TPM4 (Tropomyosin alpha-4 chain), Homo sapiens (entries 1 to 251 of 1510)

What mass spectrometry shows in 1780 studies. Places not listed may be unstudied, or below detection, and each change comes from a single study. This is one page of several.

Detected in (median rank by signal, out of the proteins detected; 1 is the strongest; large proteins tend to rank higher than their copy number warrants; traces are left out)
- induced hepatocytes  #5 of 5900 (1 study)
- Huh7 cells (Homo sapiens with Dengue virus)  #3 of 1800 (1 study)
- Huh7 cells (Homo sapiens with Zika virus)  #3 of 1800 (1 study)
- Huh7 cells (Homo sapiens with Poliovirus)  #3 of 1800 (1 study)
- MFM223 and MDA-MB-231 cells  #11 of 6900 (1 study)
- AC16 cells  #12 of 6500 (2 studies, 11 to 13)
- liver metastasis  #13 of 7000 (1 study)
- appendix  #8 of 2000 (1 study)
- BeWo b30 cells  #15 of 4000 (1 study)
- blood platelets  #14 of 2600 (4 studies, 7 to 48)
- synovial fibroblasts  #13 of 2200 (3 studies, 8 to 250)
- platelets  #16 of 3100 (7 studies, 8 to 130)
- SU-DIPGXIII cells  #16 of 2600 (1 study)
- SK-N-SH cells  #20 of 3300 (1 study)
- infrarenal aorta  #17 of 2300 (1 study)
- LN-18 cells  #17 of 2300 (1 study)
- SK-N-SH cells (Homo sapiens with Japanese encephalitis virus)  #21 of 3200 (1 study)
- NCI-H1650 cells  #22 of 3300 (1 study)
- oral squamous cell carcinoma  #26 of 4600 (1 study)
- SK-N-SH cells (Homo sapiens with West Nile virus)  #22 of 3200 (1 study)
- seminal vesicle  #17 of 1800 (1 study)
- BJ-5ta cells  #32 of 6400 (1 study)
- stem cell-derived islets  #28 of 4700 (1 study)
- PANC-1 and stellate cell co-culture  #20 of 2200 (1 study)
- meibomian gland carcinoma cells  #27 of 3800 (1 study)
- cortex-derived Silk-Ovarioids  #11 of 580 (1 study)
- anus  #25 of 2600 (1 study)
- RCC4 cells  #41 of 6300 (1 study)
- OV81.2 cells  #44 of 7200 (1 study)
- mesangial cells  #43 of 6800 (1 study)
- placental villi (Homo sapiens with Zika virus)  #31 of 3200 (1 study)
- OPM-2 cells  #50 of 8100 (1 study)
- hepatocyte-like cells  #32 of 3300 (1 study)
- valve interstitial cells  #49 of 7600 (1 study)
- placental villi  #32 of 3200 (1 study)
- gingival fibroblasts (Homo sapiens with Human alphaherpesvirus 1)  #41 of 5200 (1 study)
- pleura  #43 of 5500 (1 study)
- AGS cells  #42 of 5300 (3 studies, 39 to 85)
- cultured adipocytes  #45 of 6000 (1 study)
- EGI-1 cells  #45 of 5800 (1 study)
- hESC-derived organoids  #52 of 7200 (1 study)
- osteoblasts  #52 of 7100 (1 study)
- medulla-derived Silk-Ovarioids  #15 of 580 (1 study)
- ovarian tumor  #55 of 7300 (3 studies, 20 to 580)
- spleen  #37 of 3200 (1 study)
- fibroblastic foci  #30 of 2000 (2 studies, 25 to 34)
- bone marrow mesenchymal progenitor cells  #39 of 3500 (1 study)
- metastatic pancreatic ductal adenocarcinoma tumor  #57 of 7000 (1 study)
- KYSE-270 cells  #63 of 8300 (1 study)
- HSMM-C3 cells  #45 of 4100 (1 study)
- SEM cells  #64 of 8100 (1 study)
- astrocytes  #45 of 4000 (3 studies, 43 to 140)
- PNT1A cells  #52 of 5300 (1 study)
- myoblasts (Homo sapiens with Zika virus)  #41 of 3300 (1 study)
- IMR-90 cells  #63 of 7500 (1 study)
- LP-1 cells  #66 of 8100 (1 study)
- adipose-derived stem cells  #41 of 3100 (1 study)
- MDA-MB-436 cells  #30 of 1600 (1 study)
- testicular peritubular cells  #38 of 2600 (2 studies, 31 to 45)
- bone marrow stromal stem cells  #46 of 3700 (1 study)
- differentiated SH-SY5Y cells  #28 of 1300 (1 study)
- LPS141 cells  #63 of 6600 (1 study)
- LX-2 cells  #66 of 7300 (2 studies, 45 to 88)
- bone marrow mesenchymal stromal cells  #54 of 4800 (2 studies, 7 to 100)
- luminal progenitor cells  #61 of 5800 (1 study)
- QH cells  #48 of 3500 (1 study)
- RPTEC/TERT1 cells  #47 of 3300 (2 studies, 30 to 64)
- WM239A cells  #70 of 7200 (1 study)
- KGN cells  #53 of 4100 (3 studies, 34 to 67)
- pancreatic ductal adenocarcinoma xenograft (Homo sapiens with Mus musculus)  #44 of 2800 (1 study)
- dental pulp stem cells  #56 of 4400 (1 study)
- DKFZ-BT40 cells  #64 of 5600 (1 study)
- thoracic aorta  #71 of 6800 (1 study)
- SGBS preadipocytes  #44 of 2600 (1 study)
- SNU-475 cells  #28 of 1000 (1 study)
- H1975 cells  #49 of 3000 (1 study)
- occipital artery  #58 of 4200 (1 study)
- KURAMOCHI cells  #64 of 5100 (1 study)
- HCC38 cells  #28 of 960 (1 study)
- white blood cells  #42 of 2100 (2 studies, 28 to 55)
- lentoid bodies  #85 of 8700 (1 study)
- dermal fibroblasts  #67 of 5300 (10 studies, middle half 36 to 78)
- HMEC-1 cells  #53 of 3300 (1 study)
- KMS-34 cells  #64 of 4700 (1 study)
- KG-1a cells  #74 of 6000 (1 study)
- patient-derived glioblastoma cells  #62 of 4100 (1 study)
- myoblasts  #52 of 2700 (2 studies, 45 to 58)
- epithelium overlying fibroblastic foci  #50 of 2500 (1 study)
- PEER cells  #58 of 3400 (1 study)
- cancer-associated fibroblasts  #82 of 6700 (2 studies, 62 to 100)
- metastatic tumor  #46 of 2100 (1 study)
- hepatic stellate cells  #81 of 6400 (1 study)
- SK-HEP-1 cells  #61 of 3600 (1 study)
- HFF-1 cells  #70 of 4700 (4 studies, 19 to 81)
- adrenal gland  #81 of 6300 (3 studies, 80 to 290)
- menstrual blood-derived mesenchymal stem cells  #38 of 1300 (1 study)
- maternal-fetal contact region  #37 of 1200 (1 study)
- H1944 cells  #55 of 2700 (1 study)
- SiHa cells (Homo sapiens with Human papillomavirus type 16)  #67 of 3900 (1 study)
- alveolar type 2 epithelial cells  #55 of 2600 (1 study)
- colorectal adenoma  #78 of 5200 (2 studies, 18 to 140)
- umbilical vein endothelial cells  #71 of 4100 (6 studies, 18 to 350)
- DKFZ-BT66 cells  #84 of 5700 (1 study)
- endometrium  #70 of 4000 (1 study)
- KM12SM cells  #91 of 6700 (1 study)
- differentiated neural progenitor cells  #86 of 5900 (1 study)
- OVCAR-3 cells  #96 of 7300 (3 studies, 51 to 150)
- NT2 cells  #88 of 6100 (2 studies, 78 to 97)
- thrombus  #48 of 1800 (2 studies, 43 to 52)
- mature monocyte-derived dendritic cells (Homo sapiens with human herpesvirus 1)  #70 of 3800 (1 study)
- monocyte-derived mature dendritic cells (Homo sapiens with Human alphaherpesvirus 1)  #72 of 3900 (1 study)
- WPMY-1 cells  #64 of 3100 (1 study)
- mature monocyte-derived dendritic cells  #72 of 3800 (1 study)
- astrocytes (Homo sapiens with Severe acute respiratory syndrome coronavirus 2)  #88 of 5600 (1 study)
- CD8+ T cells  #54 of 2100 (5 studies, 34 to 440)
- SQ20B cells  #67 of 3200 (1 study)
- C-28/I2 cells  #73 of 3800 (1 study)
- cytotrophoblast progenitor cells  #64 of 2900 (1 study)
- bone marrow stromal cells  #63 of 2800 (2 studies, 26 to 100)
- kidney tubular epithelial cells  #110 of 9200 (1 study)
- astrocytes (Homo sapiens with Human immunodeficiency virus 1 with Severe acute respiratory syndrome coronavirus 2)  #89 of 5600 (1 study)
- endothelial colony forming cells  #110 of 8300 (1 study)
- NCI-H2030 cells  #90 of 5600 (2 studies, 72 to 110)
- kidney organoids  #75 of 3800 (2 studies, 53 to 97)
- mature monocyte-derived dendritic cells (Homo sapiens with human herpesvirus 2)  #75 of 3800 (1 study)
- SK-OV-3 cells  #71 of 3400 (6 studies, 19 to 130)
- ovary  #74 of 3600 (2 studies, 54 to 93)
- gastric cancer cell lines  #110 of 7500 (1 study)
- fibroblasts (Homo sapiens with Murine respirovirus)  #100 of 7300 (1 study)
- embryo  #43 of 1200 (1 study)
- monocyte-derived mature dendritic cells (Homo sapiens with Human alphaherpesvirus 2)  #78 of 3900 (1 study)
- SF188 cells  #66 of 2800 (1 study)
- EA.hy926 cells  #110 of 7900 (2 studies, 53 to 170)
- myotubes  #64 of 2500 (3 studies, 20 to 69)
- MRC-5 cells  #76 of 3500 (3 studies, 66 to 210)
- blood outgrowth endothelial cells  #120 of 8300 (1 study)
- intestinal epithelial cell monolayers  #95 of 5500 (1 study)
- peripheral blood leukocytes  #82 of 4100 (1 study)
- monocyte-derived mature dendritic cells  #81 of 3900 (1 study)
- breast cell lines  #63 of 2300 (1 study)
- HFF-1 cells (Homo sapiens with Monkeypox virus)  #72 of 3000 (1 study)
- alveoli  #49 of 1400 (1 study)
- Ishikawa cells  #96 of 5400 (2 studies, 29 to 160)
- SW480 and SW620 cells  #80 of 3700 (1 study)
- endometrial organoids  #43 of 1100 (1 study)
- lymphoma cell lines  #130 of 9100 (1 study)
- fibroblasts  #100 of 5700 (6 studies, 9 to 290)
- U-87 MG cells  #99 of 5200 (4 studies, 57 to 160)
- pluripotent stem cell-derived neurons  #88 of 4100 (1 study)
- 3D bone model  #80 of 3300 (1 study)
- regulatory T cells  #77 of 3100 (1 study)
- KM12C cells  #110 of 6800 (1 study)
- hTERT RPE-1 cells  #120 of 7100 (3 studies, 30 to 940)
- monocyte-derived macrophages  #82 of 3400 (11 studies, middle half 52 to 120)
- U1 cells (Homo sapiens with Human immunodeficiency virus 1)  #110 of 6400 (1 study)
- keratinocytes  #90 of 4100 (6 studies, 68 to 150)
- iPSC-derived astrocytes (Homo sapiens with JC polyomavirus)  #120 of 7600 (1 study)
- monocyte-derived dendritic cells  #67 of 2100 (1 study)
- liver endothelial cells  #140 of 8400 (1 study)
- brain microvascular endothelial cells  #100 of 4900 (5 studies, 53 to 190)
- dermal interstitial fluid  #53 of 1300 (1 study)
- temporal artery  #96 of 4200 (1 study)
- HMy2.C1R cells  #130 of 7700 (1 study)
- lung endothelial cells  #140 of 8500 (1 study)
- neural stem cell spheroids  #77 of 2600 (1 study)
- mesenchymal stem cells  #100 of 4800 (4 studies, 61 to 280)
- hepatic progenitor cells  #88 of 3400 (1 study)
- aortic endothelial cells  #120 of 6100 (2 studies, 77 to 160)
- intestine  #74 of 2400 (2 studies, 54 to 94)
- 451Lu cells  #96 of 4000 (1 study)
- neural stem cells  #140 of 8400 (2 studies, 51 to 230)
- endometrial stromal cells  #55 of 1300 (1 study)
- SCC61 cells  #89 of 3300 (1 study)
- HUVEC  #120 of 6000 (7 studies, 52 to 1200)
- umbilical artery  #35 of 500 (1 study)
- thymus  #87 of 3100 (1 study)
- lung alveoli  #65 of 1700 (1 study)
- skin fibroblasts  #100 of 4100 (9 studies, middle half 54 to 110)
- HPNE cells  #81 of 2600 (2 studies, 33 to 130)
- umbilical cord blood  #74 of 2200 (1 study)
- SU.86.86 cells  #140 of 7900 (1 study)
- foreskin fibroblasts  #87 of 3000 (3 studies, 72 to 130)
- cholangiocytes  #140 of 7500 (1 study)
- HSC-6 cells  #91 of 3200 (1 study)
- microglia  #140 of 7200 (1 study)
- COR-L24 cells  #150 of 8500 (1 study)
- RPMI-8226 cells  #110 of 4900 (3 studies, 100 to 1000)
- peripheral blood mononuclear cells  #120 of 5900 (5 studies, 26 to 690)
- skin organoid epidermis  #140 of 7100 (1 study)
- transplanted colon organoids  #110 of 4700 (1 study)
- WM-266-4 cells  #82 of 2500 (1 study)
- placenta  #66 of 1600 (3 studies, 24 to 77)
- cardiac endothelial cells  #150 of 8400 (1 study)
- NCM460 cells  #61 of 1300 (1 study)
- vagina (microbial community with Homo sapiens)  #38 of 520 (1 study)
- dermal lymphatic endothelial cells  #110 of 4600 (1 study)
- LOUCY cells  #100 of 3600 (1 study)
- coronary artery smooth muscle cells  #100 of 3600 (2 studies, 75 to 130)
- SW480 cells  #140 of 6500 (9 studies, middle half 100 to 270)
- enteroids  #140 of 6300 (1 study)
- H4 cells  #120 of 5100 (1 study)
- HSB-2 cells  #100 of 3300 (1 study)
- pancreatic stellate cells  #89 of 2600 (2 studies, 14 to 160)
- H226 cells  #98 of 3100 (1 study)
- choroid plexus organoids  #140 of 6300 (1 study)
- glomerulus  #67 of 1400 (5 studies, 45 to 94)
- HFFF-TERT fibroblasts (Homo sapiens with Vaccinia virus)  #150 of 6900 (2 studies, 100 to 190)
- HCA2 fibroblasts  #79 of 2000 (1 study)
- mature scar  #67 of 1400 (1 study)
- endothelial cells  #92 of 2700 (2 studies, 50 to 130)
- limbal epithelial stem cells  #120 of 4100 (1 study)
- H4 neuroglioma cells  #110 of 3500 (1 study)
- bronchial epithelial cells (Homo sapiens with Severe acute respiratory syndrome coronavirus 2)  #130 of 5400 (1 study)
- H441 cells  #160 of 7600 (3 studies, 120 to 280)
- thyroid gland  #120 of 4000 (3 studies, 50 to 490)
- cardiac fibroblasts  #100 of 3200 (2 studies, 100 to 110)
- SW48 cells  #110 of 3400 (1 study)
- internal thoracic artery endothelial cells  #100 of 3000 (1 study)
- HUVEC-CS cells  #140 of 5900 (1 study)
- adipose tissue mast cells  #100 of 3000 (1 study)
- RD cells  #170 of 7700 (2 studies, 120 to 210)
- activated CD4+ T cells  #110 of 3400 (1 study)
- JSQ-3 cells  #110 of 3300 (1 study)
- pancreatic stroma  #85 of 2000 (1 study)
- bone marrow mesenchymal stem cells  #120 of 4000 (3 studies, 42 to 160)
- brain endothelial cells  #180 of 8500 (1 study)
- adrenal medulla  #95 of 2400 (1 study)
- HFFF-TERT fibroblasts  #160 of 6900 (2 studies, 110 to 210)
- pancreatic tumor stroma  #85 of 1900 (1 study)
- ovarian carcinoma  #130 of 4400 (1 study)
- pancreatic tumor  #170 of 7600 (3 studies, 38 to 230)
- RH36 cells  #130 of 4300 (1 study)
- meningioma  #64 of 1100 (3 studies, 61 to 280)
- interventricular septum  #140 of 5400 (1 study)
- lung  #110 of 3100 (11 studies, middle half 42 to 290)
- bronchial epithelial cells (Homo sapiens with Severe acute respiratory syndrome-related coronavirus)  #140 of 5400 (1 study)
- head and neck squamous cell carcinoma tumor  #190 of 9200 (1 study)
- T cells  #120 of 3700 (7 studies, 63 to 530)
- H1299 cells  #170 of 7300 (3 studies, 33 to 950)
- CD8+ CAR-T cells  #160 of 6400 (1 study)
- SK-MEL-147 cells  #180 of 8000 (1 study)
- MD55A3 cells  #170 of 7700 (1 study)
- skin mast cells  #110 of 2900 (1 study)
- Hs68 cells  #68 of 1200 (1 study)
- pancreatic tumor epithelium  #110 of 3200 (1 study)
- breast tumor  #120 of 3200 (9 studies, middle half 59 to 310)
- coronary artery endothelial cells  #130 of 3900 (4 studies, 16 to 470)
- melanoma tumor  #110 of 2700 (1 study)
- SH-SY5Y cells  #170 of 7100 (16 studies, middle half 80 to 220)
- Huh-7 Lunet cells  #110 of 2700 (1 study)
- BLM cells  #180 of 7700 (1 study)